# NDUFS4 NADH dehydrogenase [ubiquinone] iron-sulfur protein 4, mitochondrial in Macaca fascicularis

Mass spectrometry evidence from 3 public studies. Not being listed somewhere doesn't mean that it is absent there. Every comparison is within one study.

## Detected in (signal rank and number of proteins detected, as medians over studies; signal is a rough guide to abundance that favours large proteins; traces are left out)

sperm; #380 of 1500 (1 study)
cerebral cortex; #1100 of 5300 (1 study)
spinal cord; #1200 of 5200 (1 study)

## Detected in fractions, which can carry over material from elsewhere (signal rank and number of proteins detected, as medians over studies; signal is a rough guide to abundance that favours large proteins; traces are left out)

cerebral cortex, synaptosomes; #300 of 7900 (1 study)